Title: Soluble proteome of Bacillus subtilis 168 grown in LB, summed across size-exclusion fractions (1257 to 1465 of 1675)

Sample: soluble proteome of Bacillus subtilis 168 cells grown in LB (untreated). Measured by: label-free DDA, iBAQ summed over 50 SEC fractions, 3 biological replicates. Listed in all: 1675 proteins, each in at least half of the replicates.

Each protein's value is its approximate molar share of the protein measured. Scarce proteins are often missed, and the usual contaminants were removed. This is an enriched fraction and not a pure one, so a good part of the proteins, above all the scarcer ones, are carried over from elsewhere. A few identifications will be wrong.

1257. Multidrug transporter protein MdtP (mdtP)	5.7 ppm
1258. DNA primase (dnaG)	5.6 ppm
1259. DNA helicase IV (helD)	5.6 ppm
1260. Nucleoside triphosphate/diphosphate phosphatase (ygaC)	5.6 ppm
1261. Peroxiredoxin Bcp (ygaF)	5.6 ppm
1262. ECF RNA polymerase sigma factor SigM (sigM)	5.6 ppm
1263. Uncharacterized protein YhcI (yhcI)	5.6 ppm, seen in 2 of 3
1264. General stress protein 16O (yocK)	5.5 ppm
1265. Na(+)/H(+) antiporter subunit G (mrpG)	5.5 ppm
1266. Putative HTH-type transcriptional regulator YwnA (ywnA)	5.5 ppm
1267. Probable cell wall elongation regulator TseB (tseB)	5.5 ppm
1268. Probable flagellar hook-length control protein (fliK)	5.4 ppm
1269. Uncharacterized transcriptional regulatory protein YvcP (yvcP)	5.4 ppm
1270. dTTP/UTP pyrophosphatase (maf)	5.4 ppm
1271. Penicillin-binding protein 2A (pbpA)	5.4 ppm
1272. Uncharacterized N-acetyltransferase YitI (yitI)	5.4 ppm
1273. Probable low-affinity inorganic phosphate transporter (pit)	5.4 ppm, seen in 2 of 3
1274. Uncharacterized HTH-type transcriptional regulator YuxN (yuxN)	5.4 ppm
1275. Protein BsdD (bsdD)	5.3 ppm
1276. Quercetin 2,3-dioxygenase (qdoI)	5.3 ppm
1277. Intracellular exo-alpha-(1->5)-L-arabinofuranosidase 1 (abfA)	5.3 ppm
1278. Sulfur carrier protein FdhD (fdhD)	5.3 ppm
1279. Galactooligosaccharide-binding protein (ganS)	5.3 ppm
1280. Probable glycolate oxidase iron-sulfur subunit (glcF)	5.3 ppm
1281. Arginine biosynthesis bifunctional protein ArgJ (argJ)	5.2 ppm
1282. Oligopeptide transport ATP-binding protein OppD (oppD)	5.2 ppm
1283. Histidinol dehydrogenase (hisD)	5.1 ppm
1284. Transcriptional regulatory protein WalR (walR)	5.1 ppm
1285. SPbeta prophage-derived glycosyltransferase SunS (sunS)	5.1 ppm
1286. Glycerate kinase (glxK)	5.1 ppm
1287. Uncharacterized HTH-type transcriptional regulator YdgJ (ydgJ)	5.1 ppm
1288. Cytochrome c oxidase subunit 2 (ctaC)	5 ppm
1289. Protein YpbB (ypbB)	5 ppm, seen in 2 of 3
1290. Anti-sigma-I factor RsgI (rsgI)	5 ppm
1291. Uncharacterized HTH-type transcriptional regulator YusT (yusT)	5 ppm
1292. DNA polymerase III subunit alpha (dnaE)	5 ppm
1293. Protein-glutamate methylesterase/protein-glutamine glutaminase (cheB)	5 ppm
1294. Uncharacterized ABC transporter ATP-binding protein YhaQ (yhaQ)	5 ppm
1295. Na(+)-malate symporter (maeN)	5 ppm, seen in 2 of 3
1296. Uncharacterized protein YjcM (yjcM)	5 ppm
1297. RNA polymerase sigma-54 factor (sigL)	5 ppm
1298. SPbeta prophage-derived aminoglycoside N(3')-acetyltransferase-like protein YokD (yokD)	4.9 ppm
1299. Acetoin:2,6-dichlorophenolindophenol oxidoreductase subunit beta (acoB)	4.9 ppm
1300. Penicillin-binding protein 4 (pbpD)	4.9 ppm
1301. Cyclic di-AMP synthase CdaA (cdaA)	4.9 ppm
1302. Uncharacterized protein YpmS (ypmS)	4.9 ppm
1303. 6-phospho-5-dehydro-2-deoxy-D-gluconate aldolase (iolJ)	4.8 ppm
1304. Uncharacterized protein YtlQ (ytlQ)	4.8 ppm
1305. Uncharacterized sodium-dependent transporter YocR (yocR)	4.8 ppm, seen in 2 of 3
1306. Sigma-w pathway protein YsdB (ysdB)	4.8 ppm
1307. HTH-type transcriptional repressor YtrA (ytrA)	4.8 ppm
1308. Transcription termination factor Rho (rho)	4.7 ppm
1309. Uncharacterized protein YbfF (ybfF)	4.7 ppm
1310. (S)-ureidoglycine--glyoxylate transaminase (pucG)	4.7 ppm
1311. Cystathionine beta-lyase MetC (metC)	4.7 ppm
1312. L-lactate permease (lutP)	4.7 ppm
1313. Oxalate decarboxylase OxdC (oxdC)	4.7 ppm
1314. Putative HTH-type transcriptional regulator YwgB (ywgB)	4.6 ppm
1315. Chemotaxis protein CheY (cheY)	4.6 ppm
1316. Chemoreceptor glutamine deamidase CheD (cheD)	4.6 ppm
1317. Sensor histidine kinase ResE (resE)	4.6 ppm
1318. Probable cell division protein WhiA (whiA)	4.6 ppm
1319. UPF0053 protein YhdP (yhdP)	4.6 ppm
1320. Nuclease SbcCD subunit C (sbcC)	4.5 ppm
1321. CdaA regulatory protein CdaR (cdaR)	4.5 ppm
1322. Probable ATP-dependent DNA helicase RecS (recS)	4.5 ppm
1323. 3-hexulose-6-phosphate isomerase (hxlB)	4.5 ppm
1324. Polyketide biosynthesis cytochrome P450 PksS (pksS)	4.5 ppm
1325. ABC-type transporter ATP-binding protein EcsA (ecsA)	4.5 ppm
1326. Uncharacterized protein YojO (yojO)	4.4 ppm
1327. 2,3-diketo-5-methylthiopentyl-1-phosphate enolase (mtnW)	4.4 ppm
1328. Probable maltose O-acetyltransferase (maa)	4.4 ppm
1329. Acireductone dioxygenase (mtnD)	4.4 ppm
1330. Uncharacterized protein YwbO (ywbO)	4.3 ppm
1331. Uncharacterized protein YhbF (yhbF)	4.3 ppm, seen in 2 of 3
1332. UPF0603 protein YdjH (ydjH)	4.3 ppm
1333. Uncharacterized protein YtrP (ytrP)	4.3 ppm
1334. Cell shape-determining protein MreBH (mreBH)	4.3 ppm
1335. Membrane protein insertase MisCB (misCB)	4.3 ppm
1336. Zinc-dependent sulfurtransferase SufU (sufU)	4.3 ppm
1337. Uncharacterized protein YaaO (yaaO)	4.2 ppm
1338. Uncharacterized protein YlbL (ylbL)	4.2 ppm
1339. 3-isopropylmalate dehydrogenase (leuB)	4.2 ppm
1340. 7-carboxy-7-deazaguanine synthase (queE)	4.2 ppm
1341. Uncharacterized protein YusI (yusI)	4.2 ppm
1342. Uncharacterized RNA methyltransferase YfjO (yfjO)	4.2 ppm, seen in 2 of 3
1343. Putative penicillin-binding protein PbpX (pbpX)	4.2 ppm
1344. Stress response protein NhaX (nhaX)	4.1 ppm
1345. Putative ribosomal RNA large subunit methyltransferase YwbD (ywbD)	4.1 ppm
1346. Peptidoglycan-N-acetylmuramic acid deacetylase PdaC (pdaC)	4.1 ppm
1347. DNA repair protein RadA (radA)	4.1 ppm
1348. Tryptophan prenyltransferase ComQ (comQ)	4.1 ppm
1349. Putative tRNA (cytidine(34)-2'-O)-methyltransferase (cspR)	4.1 ppm, seen in 2 of 3
1350. Probable nitronate monooxygenase (yrpB)	4 ppm
1351. Uncharacterized protein YqxK (yqxK)	4 ppm
1352. Acetolactate synthase (alsS)	4 ppm
1353. Uncharacterized HTH-type transcriptional regulator YxaF (yxaF)	4 ppm
1354. Putative sensory transducer protein YvaQ (yvaQ)	4 ppm
1355. Glutathione-independent formaldehyde dehydrogenase (yycR)	3.9 ppm
1356. Uncharacterized HTH-type transcriptional regulator YtcD (ytcD)	3.9 ppm
1357. Uncharacterized protein YfhJ (yfhJ)	3.9 ppm
1358. Uncharacterized HTH-type transcriptional regulator YcgE (ycgE)	3.9 ppm
1359. Oligopeptide transport system permease protein OppC (oppC)	3.9 ppm
1360. Uncharacterized protein YusF (yusF)	3.9 ppm
1361. Uncharacterized protein YjqA (yjqA)	3.8 ppm
1362. Two-component system WalR/WalK regulatory protein YycI (yycI)	3.8 ppm
1363. Penicillin-binding protein 2B (pbpB)	3.7 ppm
1364. L-cystine transport system permease protein TcyB (tcyB)	3.7 ppm
1365. UPF0297 protein YrzL (yrzL)	3.7 ppm
1366. N-acetylmuramoyl-L-alanine amidase XlyB (xlyB)	3.7 ppm
1367. Putative amidohydrolase YhaA (yhaA)	3.7 ppm
1368. Putative mannose-6-phosphate isomerase YvyI (yvyI)	3.6 ppm
1369. Probable tRNA sulfurtransferase (thiI)	3.6 ppm
1370. Uncharacterized protein YxbC (yxbC)	3.6 ppm
1371. Phenolic acid decarboxylase (bsdC)	3.6 ppm
1372. Spore coat protein F-like protein YhcQ (yhcQ)	3.6 ppm
1373. Probable galactarate dehydratase (L-threo-forming) (garD)	3.6 ppm
1374. Anti-sigma F factor (spoIIAB)	3.6 ppm
1375. Release factor glutamine methyltransferase (prmC)	3.6 ppm
1376. Probable tRNA-dihydrouridine synthase 1 (dus1)	3.6 ppm
1377. Uncharacterized acyl--CoA ligase YhfT (yhfT)	3.6 ppm
1378. Deferrochelatase (efeB)	3.5 ppm
1379. Fructosamine deglycase FrlB (frlB)	3.5 ppm
1380. GTP pyrophosphokinase (relA)	3.5 ppm
1381. Putative protein YfkA (yfkA)	3.5 ppm
1382. Stage V sporulation protein T (spoVT)	3.5 ppm
1383. Putative ring-cleaving dioxygenase MhqA (mhqA)	3.4 ppm
1384. Uncharacterized protein YcnL (ycnL)	3.4 ppm
1385. General stress protein 30 (yxaB)	3.4 ppm
1386. Teichoic acid translocation permease protein TagG (tagG)	3.4 ppm, seen in 2 of 3
1387. ATP synthase subunit a (atpB)	3.4 ppm, seen in 2 of 3
1388. HTH-type transcriptional regulator LrpA (lrpA)	3.3 ppm
1389. Uncharacterized ABC transporter ATP-binding protein YwjA (ywjA)	3.3 ppm
1390. Putative fructokinase (gmuE)	3.3 ppm
1391. Uncharacterized protein YozI (yozI)	3.3 ppm
1392. Putative arginine/ornithine antiporter (yvsH)	3.3 ppm
1393. Uncharacterized protein YceB (yceB)	3.3 ppm
1394. Motility protein B (motB)	3.3 ppm
1395. DNA topoisomerase 4 subunit A (parC)	3.3 ppm
1396. Exodeoxyribonuclease YycJ (yycJ)	3.2 ppm
1397. Protein YwqH (ywqH)	3.2 ppm
1398. Catalase-2 (katE)	3.1 ppm
1399. DNA translocase SpoIIIE (spoIIIE)	3.1 ppm, seen in 2 of 3
1400. Ribosomal RNA large subunit methyltransferase H (rlmH)	3.1 ppm, seen in 2 of 3
1401. Flagellar hook-associated protein 3 (flgL)	3.1 ppm
1402. Methyl-accepting chemotaxis protein TlpB (tlpB)	3 ppm
1403. 2-amino-4-hydroxy-6-hydroxymethyldihydropteridine pyrophosphokinase (folK)	3 ppm
1404. HTH-type transcriptional regulator DegA (degA)	3 ppm
1405. Potassium transporter KimA (kimA)	3 ppm
1406. Putative transport protein YueF (yueF)	3 ppm, seen in 2 of 3
1407. Uncharacterized protein YqiK (yqiK)	2.9 ppm
1408. Energy-coupling factor transporter ATP-binding protein EcfA2 (ecfAB)	2.9 ppm
1409. Probable RNA methyltransferase YabB (yabB)	2.9 ppm
1410. Octanoyl-[GcvH]:protein N-octanoyltransferase (lipL)	2.9 ppm
1411. Uncharacterized HTH-type transcriptional regulator YceK (yceK)	2.9 ppm, seen in 2 of 3
1412. HTH-type transcriptional regulator SinR (sinR)	2.8 ppm
1413. Plipastatin synthase subunit D (ppsD)	2.8 ppm
1414. Peptide methionine sulfoxide reductase MsrA (msrA)	2.8 ppm
1415. Replication termination protein (rtp)	2.8 ppm
1416. Probable butyrate kinase (buk)	2.8 ppm
1417. Putative glycosyltransferase CsbB (csbB)	2.8 ppm
1418. Uncharacterized protein YrvC (yrvC)	2.8 ppm
1419. Pyrrolidone-carboxylate peptidase (pcp)	2.8 ppm
1420. Uncharacterized UDP-glucosyltransferase YojK (yojK)	2.7 ppm
1421. Gluconate permease (gntP)	2.7 ppm, seen in 2 of 3
1422. Transcriptional regulatory protein LnrK (lnrK)	2.7 ppm
1423. Uncharacterized protein YtfP (ytfP)	2.7 ppm
1424. Transcription repressor NadR (nadR)	2.7 ppm
1425. Cyclic-di-AMP phosphodiesterase PgpH (pgpH)	2.7 ppm
1426. Two-component system WalR/WalK regulatory protein YycH (yycH)	2.6 ppm
1427. Epoxyqueuosine reductase (queG)	2.6 ppm
1428. Toxin YqcG (yqcG)	2.6 ppm
1429. ABC transporter ATP-binding protein YtrB (ytrB)	2.6 ppm
1430. Glycerol-1-phosphate dehydrogenase [NAD(P)+] (egsA)	2.6 ppm
1431. Holliday junction branch migration complex subunit RuvB (ruvB)	2.5 ppm
1432. Uncharacterized protein YpiF (ypiF)	2.5 ppm, seen in 2 of 3
1433. Uncharacterized protein YobT (yobT)	2.5 ppm, seen in 2 of 3
1434. Uncharacterized protein YusU (yusU)	2.5 ppm
1435. Uncharacterized NAD(P)H oxidoreductase YdeQ (ydeQ)	2.5 ppm
1436. ATP-dependent RNA helicase DbpA (dbpA)	2.5 ppm
1437. N5-carboxyaminoimidazole ribonucleotide synthase (purK)	2.5 ppm
1438. DNA-entry nuclease (nucA)	2.5 ppm
1439. Uncharacterized protein YpjD (ypjD)	2.5 ppm, seen in 2 of 3
1440. Putative carbonic anhydrase-like protein YbcF (ybcF)	2.4 ppm
1441. UPF0053 protein YrkA (yrkA)	2.4 ppm
1442. Catabolic NAD-specific glutamate dehydrogenase RocG (rocG)	2.4 ppm
1443. Nuclease SbcCD subunit D (sbcD)	2.4 ppm
1444. Replicative helicase loading/DNA remodeling protein DnaB (dnaB)	2.4 ppm
1445. UPF0302 protein YpiB (ypiB)	2.4 ppm
1446. GTP 3',8-cyclase (moaA)	2.4 ppm
1447. Acetolactate synthase large subunit (ilvB)	2.4 ppm
1448. HTH-type transcriptional regulator AnsR (ansR)	2.3 ppm
1449. Uncharacterized protein YxeQ (yxeQ)	2.3 ppm
1450. Putative lipoprotein YerB (yerB)	2.3 ppm
1451. Uncharacterized HTH-type transcriptional regulator YozG (yozG)	2.3 ppm, seen in 2 of 3
1452. Uncharacterized protein YrhO (yrhO)	2.3 ppm
1453. Uncharacterized lipoprotein YcdA (ycdA)	2.3 ppm
1454. L-ribulose-5-phosphate 4-epimerase (araD)	2.3 ppm
1455. Uncharacterized HTH-type transcriptional regulator YezE (yezE)	2.3 ppm, seen in 2 of 3
1456. Arginine transport ATP-binding protein ArtM (artM)	2.3 ppm
1457. Uncharacterized protein FadG (fadG)	2.3 ppm
1458. Uncharacterized RNA pseudouridine synthase YjbO (yjbO)	2.3 ppm
1459. Aspartate carbamoyltransferase catalytic subunit (pyrB)	2.2 ppm
1460. Uncharacterized protein YhzB (yhzB)	2.2 ppm
1461. Probable molybdopterin-guanine dinucleotide biosynthesis adapter protein (mobB)	2.2 ppm
1462. UPF0173 protein YddR (yddR)	2.2 ppm
1463. Uncharacterized protein YrkD (yrkD)	2.2 ppm, seen in 2 of 3
1464. 1,4-dihydroxy-2-naphthoate octaprenyltransferase (menA)	2.2 ppm
1465. Regulatory protein RapF (rapF)	2.2 ppm